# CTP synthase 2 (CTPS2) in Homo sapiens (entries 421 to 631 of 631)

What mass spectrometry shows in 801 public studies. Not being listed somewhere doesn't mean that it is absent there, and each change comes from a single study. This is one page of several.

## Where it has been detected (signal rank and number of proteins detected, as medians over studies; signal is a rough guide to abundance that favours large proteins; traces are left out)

ChiPS4 cells — rank 2700 of 3900 (1 study)
occipital cortex — rank 2700 of 3800 (1 study)
AC16 cells (Homo sapiens with Severe acute respiratory syndrome coronavirus 2) — rank 2900 of 4400 (1 study)
DU145 cells — rank 3400 of 6200 (2 studies, 3000 to 3800)
22Rv1 cells — rank 3400 of 6000 (5 studies, 2400 to 4100)
kidney cortex — rank 3400 of 6200 (1 study)
trophoblast stem cells — rank 3200 of 5200 (2 studies, 2500 to 3800)
foreskin fibroblasts — rank 3700 of 7200 (1 study)
HPAF-II cells — rank 3100 of 4900 (1 study)
MRC-5 cells (Homo sapiens with Simian adenovirus Y25 with Severe acute respiratory syndrome coronavirus 2) — rank 3400 of 5900 (1 study)
bronchoalveolar lavage fluid — rank 3000 of 4600 (1 study)
right atrium — rank 3200 of 5200 (2 studies, 2900 to 3500)
THP-1 cells (Homo sapiens with Semliki Forest virus) — rank 3100 of 4900 (1 study)
transplanted colon organoids — rank 3600 of 6700 (1 study)
OCI-AML2 cells — rank 3200 of 5200 (2 studies, 2200 to 4200)
Huh7 xenograft tumor (Homo sapiens with Mus musculus) — rank 2900 of 4400 (1 study)
KM12C cells — rank 3700 of 6800 (1 study)
MM.1S cells — rank 3700 of 7000 (3 studies, 3400 to 4400)
tonsil — rank 3200 of 5000 (1 study)
astrocytes — rank 3100 of 4800 (2 studies, 2500 to 3700)
CD34+ bone marrow cells — rank 2900 of 4100 (1 study)
JJN-3 cells — rank 4100 of 8400 (1 study)
U251 cells — rank 3700 of 6600 (2 studies, 3000 to 4300)
fibroblasts — rank 3800 of 7000 (4 studies, 1900 to 4500)
granulosa cells — rank 3400 of 5700 (1 study)
T cells — rank 3300 of 5400 (1 study)
SIG-M5 cells — rank 3500 of 5800 (1 study)
craniopharyngioma — rank 3300 of 5300 (1 study)
KM12SM cells — rank 3800 of 6700 (1 study)
colorectal adenoma — rank 3300 of 5200 (2 studies, 3300 to 3400)
U937 cells — rank 3000 of 4400 (1 study)
LM2 cells — rank 4000 of 7400 (1 study)
urinary bladder — rank 3100 of 4600 (1 study)
CD4+ T cells — rank 4100 of 7700 (2 studies, 3400 to 4800)
hepatocytes — rank 3100 of 4500 (1 study)
N/TERT keratinocytes — rank 3200 of 4700 (1 study)
bone marrow mesenchymal stromal cells — rank 3600 of 5800 (1 study)
skin tumor — rank 3800 of 6500 (1 study)
naive T cells — rank 3500 of 5400 (1 study)
dermal lymphatic endothelial cells — rank 3200 of 4600 (1 study)
fibroblasts (Homo sapiens with Murine respirovirus) — rank 4000 of 7300 (1 study)
PLB-985 cells — rank 3600 of 5900 (1 study)
prefrontal cortex — rank 4400 of 8500 (1 study)
EOL-1 cells — rank 3700 of 5900 (1 study)
JeKo-1 cells — rank 3600 of 5500 (1 study)
PL-21 cells — rank 3600 of 5700 (1 study)
A375R cells — rank 3600 of 5600 (1 study)
mesenchymal stem cells — rank 4000 of 6900 (2 studies, 3700 to 4300)
SKM-1 cells — rank 3800 of 6000 (1 study)
U2OS cells — rank 4200 of 7400 (3 studies, 2200 to 4900)
temporal cortex — rank 3600 of 5300 (1 study)
astrocytes (Homo sapiens with Severe acute respiratory syndrome coronavirus 2) — rank 3700 of 5600 (1 study)
astrocytes (Homo sapiens with Human immunodeficiency virus 1 with Severe acute respiratory syndrome coronavirus 2) — rank 3700 of 5600 (1 study)
HT-1080 cells — rank 4600 of 8500 (2 studies, 3700 to 5500)
pericytes — rank 4000 of 6500 (1 study)
ME-1 cells — rank 3800 of 5800 (1 study)
myocardium — rank 3900 of 6000 (1 study)
vertebra — rank 3800 of 5700 (1 study)
ML-2 cells — rank 3900 of 5800 (1 study)
HEL cells — rank 3800 of 5500 (1 study)
BJ-5ta cells — rank 4100 of 6400 (1 study)
TIG-3 cells — rank 4200 of 6700 (1 study)
pericytes (Homo sapiens with Human immunodeficiency virus 1 with Severe acute respiratory syndrome coronavirus 2) — rank 4100 of 6500 (1 study)
DKFZ-BT40 cells — rank 3900 of 5600 (1 study)
Hs 578T cells — rank 3900 of 5800 (1 study)
RCC4 cells — rank 4200 of 6300 (1 study)
SD-1 cells — rank 4000 of 5700 (1 study)
Mono-Mac-6 cells — rank 4100 of 6000 (1 study)
pericytes (Homo sapiens with Severe acute respiratory syndrome coronavirus 2) — rank 4300 of 6500 (1 study)
proximal tubular epithelial cells — rank 4400 of 6400 (1 study)
SK-MEL-2 cells — rank 4600 of 6600 (1 study)
LP-1 cells — rank 5100 of 8100 (1 study)
BLM cells — rank 5200 of 7700 (1 study)
1BR3-hTERT cells — rank 5200 of 7400 (1 study)
head and neck squamous cell carcinoma tumor — rank 6000 of 9200 (1 study)

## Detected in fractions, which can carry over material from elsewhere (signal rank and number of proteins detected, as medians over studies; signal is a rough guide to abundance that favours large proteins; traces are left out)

KBM-7 cells, chromatin — rank 82 of 3200 (1 study)
iPSC-derived cortical neurons, insoluble fraction — rank 590 of 3200 (1 study)
HEK293F cells, cytoplasm — rank 920 of 5700 (1 study)
Expi293F cells, extracellular vesicles — rank 700 of 2900 (1 study)
iPSC-derived motor neurons, synaptosomes — rank 770 of 3300 (1 study)
MCF7 cells, extracellular vesicles — rank 740 of 2600 (1 study)
spinal cord, synaptoneurosomes — rank 1100 of 5500 (1 study)
kidney organoids, cellular fraction — rank 940 of 4100 (1 study)
white matter, extracellular vesicles — rank 940 of 3500 (1 study)
retina, lysis buffer extract — rank 1100 of 4400 (1 study)
Huh7 cells, cytoplasm — rank 1400 of 5700 (1 study)
HEK293T cells, microsomes — rank 1500 of 6400 (1 study)
fibroblasts, cytosol (Homo sapiens with Murine respirovirus) — rank 1500 of 5900 (1 study)
HBEC34-KT cells, culture medium — rank 1400 of 5000 (1 study)
fibroblasts, cytosol — rank 1600 of 6100 (1 study)
IMR-90 cells, insoluble fraction — rank 1900 of 7300 (1 study)
LS1034 cells, culture medium — rank 1700 of 5700 (1 study)

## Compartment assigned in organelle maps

cytosol — HEK293 cells, SGBS adipocytes, SGBS preadipocytes, THP-1 cells, iNeurons, iPSC-CMs

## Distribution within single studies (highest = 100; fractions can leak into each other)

MCF7 cells 100, LCC2 cells 98, HCC1954 cells 64, HCC1187 cells 62, down to SK-BR-3 cells 41
T47D cells 100, HCC1419 cells 84, SUM149PT cells 75, MCF7 cells 75, down to HCC38 cells 47
SUM185PE cells 100, HCC2157 cells 80, MDA-MB-453 cells 71, MDA-MB-468 cells 69, down to BT-549 cells 44
induced pluripotent stem cells 100, neural progenitor cells 38, cortical neurons 22
induced pluripotent stem cells 100, embryoid bodies 93, foreskin fibroblasts 52
induced pluripotent stem cells 100, RKO cells 68, HT-29 cells 56
embryoid bodies 100, embryonic stem cells 90, foreskin fibroblasts 50
RS4;11 cells 100, SET-2 cells 75, Kasumi-1 cells 68, HL-60 cells 63, down to UT-7 cells 13
A375 cells 100, SH-4 cells 72, SK-MEL-1 cells 66, G-361 cells 53, down to SK-MEL-3 cells 47
TANOUE cells 100, NALM-16 cells 98, Kasumi-10 cells 83, MN-60 cells 80, down to A3 cells 10
COR-L24 cells 100, TT cells 28, KYSE-270 cells 22, SU.86.86 cells 19
embryonic stem cells 100, foreskin fibroblasts 2, 2102Ep cells 1
MKN cells 100, HFE cells 40
HEK293T cells 100, RPE1 cells 90, HCT116 cells 72, U2OS cells 31
SNU-182 cells 100, PLC/PRF/5 cells 25, Hep3B cells 17, HepG2 cells 13, down to HLE cells 5
MCF7 cells 100, A431 cells 49, K562 cells 47, SK-MEL-147 cells 45, down to LPS141 cells 7
MIA PaCa-2 cells 100, PANC-1 cells 83, SW1990 cells 74, HPAC cells 64, down to AsPC-1 cells 11
LNCaP cells 100, MCF7 cells 73, HEK293 cells 72, HepG2 cells 65, down to Jurkat cells 2
SNU-182 cells 100, PLC/PRF/5 cells 25, Hep3B cells 17, HepG2 cells 14, down to HLE cells 5
NCI-H1437 cells culture medium 100, NCI-H23 cells culture medium 54, NCI-H1975 cells culture medium 50
SK-OV-3 cells 100, IGROV1 cells 82, JHOC-5 cells 79, OVSAHO cells 70, down to NIH:OVCAR-3 cells 49
fractions of neural stem cells: cytosol 100, whole 84, nucleus 30
NOMO-1 cells 100, MOLM-16 cells 60, K562 cells 30
fractions of HEK293T cells: whole 100, microsomes 60, REEP5-positive ER membrane vesicles 46
fractions of MDA-MB-231 cells: small extracellular vesicles 100, motile vesicles 65, blebbisomes 46, large extracellular vesicles 41

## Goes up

human 22Rv1 prostate cancer cells vs human RWPE-1 benign prostate epithelial cells; 22Rv1 prostate cancer cells vs benign RWPE-1 cells, both in MEM: 2x (n=3)
human A549 lung carcinoma cells; PRDX6 knockdown vs control siRNA, both with 4 Gy ionizing radiation: 1.9x (n=3)
primary B cells isolated from human peripheral blood and cultured; EBV infection (14 days) vs uninfected: 1.4x (n=3)
primary B cells isolated from human peripheral blood and cultured; EBV infection (28 days) vs uninfected: 1.6x (n=3)
human Calu-3 cells; SARS-CoV-2 infection (24 h) vs mock: 1.6x (n=3)
colorectal adenocarcinoma tissue of colorectal cancer patients vs colonic mucosa of colorectal cancer patients; colorectal adenocarcinoma vs matched benign colonic mucosa: 2.1x (n=15)
human HEK293T cells; MG132 vs DMSO in cysteine-free medium: 3.4x (n=4)
hepatic progenitor cells (day 9 of differentiation) derived from human embryonic stem cells; HNF4A DNA-binding domain deletion vs wild type, at day 9: 1.5x (n=4)
human HL-60 acute myeloid leukemia cells; venetoclax-azacitidine resistant subline vs parental: 1.9x (n=4)
human HT-29 colorectal adenocarcinoma cells; 50 µM mitragynine (24 h) vs DMSO vehicle: 2x (n=5)
human induced pluripotent stem cells 201B7 vs human dermal fibroblasts HDF1388 in culture; iPSC 201B7 vs parental dermal fibroblasts: 5.9x (n=3)
human LNCaP prostate cancer cells vs human RWPE-1 benign prostate epithelial cells; LNCaP prostate cancer cells vs benign RWPE-1 cells, both in MEM: 3.8x (n=3)
human LUHMES cells differentiated towards neurons in culture; day 15 of differentiation vs day 0, wild type: 2.1x (n=3)
human MDA-MB-231 breast cancer cells; palbociclib (7 days) vs DMSO, in serum-containing medium: 1.4x (n=2)
human MDA-MB-231 triple-negative breast cancer cells; radioresistant vs parental (radiosensitive): 1.7x (n=3)
extracellular vesicles secreted by human MOLM-14 acute myeloid leukemia cells; 100 nM crenolanib vs DMSO control: 1.5x (n=3)
extracellular vesicles secreted by human MOLM-14 acute myeloid leukemia cells; 10 nM crenolanib plus 50 nM HPI-1 vs DMSO control: 1.5x (n=3)
formalin-fixed paraffin-embedded pancreas tissue from people; pancreatoblastoma vs normal: 1.6x (n=9)
human PC3 prostate cancer cells vs human RWPE-1 benign prostate epithelial cells; PC3 prostate cancer cells vs benign RWPE-1 cells, both in MEM: 2.7x (n=3)
human ReNcell neural stem cells differentiated into neurons; day 8 vs day 0 of neuronal induction, 2D culture: 1.5x (n=2)
human ReNcell neural stem cells differentiated into neurons; day 18 vs day 0 of neuronal induction, 2D culture: 1.4x (n=2)
human RPE1 cells arrested in G1 with palbociclib; enlarged cells vs contact-inhibited cells, both in palbociclib for 6 days: 1.4x (n=3)
sonicate fluid from arthroplasty components removed at revision surgery from people; periprosthetic joint infection vs non-infectious arthroplasty failure: 1.7x (n=24)
laser-microdissected grey matter of temporal cortex from human post-mortem brain; semantic dementia vs non-demented controls: 1.8x (n=22)
human THP-1 cells; Semliki Forest virus infection vs mock: 2.6x (n=4)

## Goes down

human A375 melanoma cells; CR-1-31-B (10 nM, 36 h) vs DMSO: 2x (n=4)
BRAF-inhibitor-resistant human A375R melanoma cells selected with PLX4032; CR-1-31-B (10 nM, 36 h) vs DMSO: 1.5x (n=4)
extracellular vesicles isolated from human amniotic fluid; term vs second trimester gestation: 1.8x (n=6)
primary B cells isolated from human peripheral blood and cultured; EBV infection (2 days) vs uninfected: 1.5x (n=3)
cortical neurons differentiated from human induced pluripotent stem cells vs neural progenitor cells differentiated from human induced pluripotent stem cells; neurons vs neural progenitor cells: 1.7x (n=6)
10-week cortical organoids differentiated from human induced pluripotent stem cells vs human induced pluripotent stem cells (UCLiOO017-A-1 line); cortical organoids (BrainPhys medium) vs undifferentiated iPSCs: 1.8x (n=3)
cultured human cells; STM METTL3 inhibitor vs DMSO: 1.8x (n=4)
patient-derived GNS166 glioma stem cells cultured as adherent neural stem cell cultures; 5 µM FRB56 vs untreated: 1.5x (n=4)
human HCT116 colorectal cancer cells; BRG1 knockout after 8 months vs early time point: 1.3x (n=2)
proliferative early-passage human IMR90 lung fibroblasts; Inflachromene (5 days) vs untreated: 1.6x (n=3)
H9 human embryonic stem cells differentiating into induced neurons by NGN2 induction; day 1 vs day 0 of neuronal differentiation: 1.3x (n=2)
H9 human embryonic stem cells differentiating into induced neurons by NGN2 induction; day 2 vs day 0 of neuronal differentiation: 1.5x (n=2)
H9 human embryonic stem cells differentiating into induced neurons by NGN2 induction; day 4 vs day 0 of neuronal differentiation: 1.7x (n=2)
H9 human embryonic stem cells differentiating into induced neurons by NGN2 induction; day 6 vs day 0 of neuronal differentiation: 1.4x (n=2)
laser-microdissected inner epidermis (excluding stratum corneum) of human skin biopsies; lesional vs non-lesional skin of psoriasis patients: 1.6x (n=8)
laser-microdissected inner epidermis (excluding stratum corneum) of human skin biopsies; lesional psoriasis skin vs healthy control skin: 1.5x (n=8)
human induced pluripotent stem cells differentiated into keratinocytes in culture; passage 0 vs day 17 of differentiation: 1.5x (n=5)
human Ff-I01 iPSCs differentiated into hepatocyte-like cells in 2D culture; day 4 of differentiation vs day 0 iPSCs: 2.1x (n=2)
human Ff-I01 iPSCs differentiated into hepatocyte-like cells in 2D culture; day 7 of differentiation vs day 0 iPSCs: 3.2x (n=3)
human Ff-I01 iPSCs differentiated into hepatocyte-like cells in 2D culture; day 9 of differentiation vs day 0 iPSCs: 2.4x (n=3)
human Ff-I01 iPSCs differentiated into hepatocyte-like cells in 2D culture; day 11 of differentiation vs day 0 iPSCs: 2.8x (n=3); this study has 3 more such comparisons
human K029A melanoma cells; chronic BRAF-inhibitor resistant vs parental, both DMSO-treated: 1.4x (n=3)
fresh-frozen tumour tissue from patients with liver or bile duct cancers; hepatocellular carcinoma vs intrahepatic cholangiocarcinoma on normal liver: 3.4x (n=6)
human MCF-7 breast cancer cells FACS-sorted from 3D spheroids; co-culture with neural progenitor cells vs spheroids alone: 1.5x (n=4)
human MCF7 breast cancer cells; tamoxifen-resistant (TAMR) vs parental, both serum-starved and unstimulated: 1.7x (n=3)
human MCF7 breast cancer cells; tamoxifen-resistant (TAMR) cells with 4-hydroxytamoxifen vs parental cells in normal medium: 1.6x (n=3)
neural progenitor cells differentiated from human induced pluripotent stem cells vs human induced pluripotent stem cells; neural progenitor cells vs pluripotent stem cells: 2.6x (n=6)
human OE33 oesophageal adenocarcinoma cells; radioresistant OE33R vs parental radiosensitive OE33P: 1.6x (n=4)
human PaTu-8902 pancreatic cancer cells; 5 uM brequinar (24 h) vs DMSO: 1.3x (n=3)
orthotopic tumours from human LNCaP prostate cancer cells grown in the prostate of male nude mice; castration-resistant LNCaP-AI vs hormone-naive LNCaP tumours: 2.7x (n=3)
human SKOV3-IP1 ovarian cancer cells; 500 nM decitabine vs untreated: 1.5x (n=3)
patient-derived SU-DIPGXIII diffuse midline glioma cells; FB23-2 (8 µM, 24 h) vs DMSO: 1.6x (n=3)
PMA-differentiated human THP-1 macrophages vs human THP-1 cells; PMA-differentiated M0 macrophages vs undifferentiated THP-1 monocytes: 2x (n=3)

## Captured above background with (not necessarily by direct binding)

BioID streptavidin pull-downs of BirA*-GR from human Flp-In T-REx 293 cells vs streptavidin pull-downs of BirA* control from human Flp-In T-REx 293 cells; BirA*-GR pull-down vs BirA* alone, both with dexamethasone: 4.3x (n=2)
BioID streptavidin pull-downs of BirA*-GR from human Flp-In T-REx 293 cells vs streptavidin pull-downs of BirA* control from human Flp-In T-REx 293 cells; BirA*-GR pull-down vs BirA* alone, both vehicle-treated: 21x (n=2)
GFP-Trap pull-downs from human HEK-293 T-REx Flp-In cells; GFP-METTL9 pull-down vs GFP alone: quantified only in GFP-METTL9 (n=3)
anti-FLAG pull-downs from human MDA-MB-231 cells; Flag-UBL3 pull-down vs Flag empty vector: quantified only in Flag-UBL3 (n=3)
anti-FLAG pull-downs from human MDA-MB-231 cells; Flag-UBL3 pull-down vs Flag-UBL3 C113/114A mutant pull-down: quantified only in Flag-UBL3 (n=3)

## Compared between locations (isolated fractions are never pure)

Homo sapiens CD4+ T cells; nucleus vs cytosol, resting cells: 3.4x lower (n=3)
Homo sapiens CD4+ T cells; membrane/organelle fraction vs cytosol, resting cells: 2.7x lower (n=3)
cortical brain tissue of healthy adult humans; isolated cerebral vessels vs bulk cortical tissue: 2.3x lower (n=4)
microdissected layers of human developing neocortex; cortical plate vs ventricular zone: 2.1x lower (n=4, technical repeats)
conditioned medium of human DiFi colorectal cancer cells; supermeres vs extracellular vesicle pellet, 2D culture: 4.4x lower (n=3)
conditioned medium of human DiFi colorectal cancer cells; exomeres vs extracellular vesicle pellet, 3D culture: 2.9x lower (n=3)
conditioned medium of human DiFi colorectal cancer cells; supermeres vs extracellular vesicle pellet, 3D culture: quantified only in EV pellet 3D (n=3)
Homo sapiens; embryonic stem cells vs foreskin fibroblasts: 48x higher (n=3)
Homo sapiens; fibroblasts vs iPSCs: 1.9x lower (n=3)
Homo sapiens; foreskin fibroblasts vs H9 embryonic stem cells: 1.8x lower (n=3)
Homo sapiens; foreskin fibroblasts vs HS980 embryonic stem cells: 1.6x lower (n=3)
Homo sapiens HEK293F cells; nuclear fraction vs cytoplasmic fraction: 11x lower (n=4)
human HEK293T cells expressing cleavable epitope-tagged REEP5; microsomes vs cell lysate: 1.7x lower (n=3)
human HEK293T cells expressing cleavable epitope-tagged SEC61b; microsomes vs cell lysate: 1.6x lower (n=3)
Homo sapiens; HepG2 cells vs PH5CH hepatocytes: 1.9x higher (n=3)
Homo sapiens; HT-29 cells vs iPSCs: 1.7x lower (n=3)
Homo sapiens; HUVECs vs iPSCs: 2.3x lower (n=3)
Homo sapiens; hiPS cells vs HEK293 cells, both carrying inducible KRAB-dCas9: 3.9x higher (n=3)
Homo sapiens iPSC-derived cortical neurons; neurites vs somata, wild-type ZNF804A: 1.8x higher (n=5)
human neural stem cells; nucleus vs whole cell input: 2.5x lower (n=4)
human neural stem cells; nucleus vs cytosol: 3x lower (n=4)
Homo sapiens; hSYN1::dTomato+ neurons vs SOX2::EGFP+ progenitors at day 60: 1.3x lower (n=3)
Homo sapiens; hSYN1::dTomato+ neurons vs SOX2::EGFP+ progenitors at day 90: 1.3x lower (n=3)
Homo sapiens; RKO cells vs iPSCs: 1.4x lower (n=3)
Homo sapiens; fibroblast-like synoviocytes vs mesenchymal stromal cells: 1.6x higher (n=5)

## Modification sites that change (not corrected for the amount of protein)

K353 acetylation (Q9NRF8): human HAP1 cells; HDAC3 knockout with catalytically inactive HDAC3 vs wild type: 1.6x lower (n=3)
S568 and/or S571 phosphorylation (Q9NRF8): human retinal pigment epithelial cells; okadaic acid vs untreated: 1.6x lower (n=3)
S571 phosphorylation (Q9NRF8): mononuclear cells from acute myeloid leukemia patient blood, snap-frozen; overnight delay vs direct processing, both snap-frozen: 3.1x lower (n=2)
S571 phosphorylation (Q9NRF8): human SW837 colorectal cancer cells; MRTX1257 (24 h) vs DMSO: 1.9x higher (n=4)
S574 phosphorylation (Q9NRF8): human SW837 colorectal cancer cells; MRTX1257 (72 h) vs DMSO: 1.9x higher (n=4)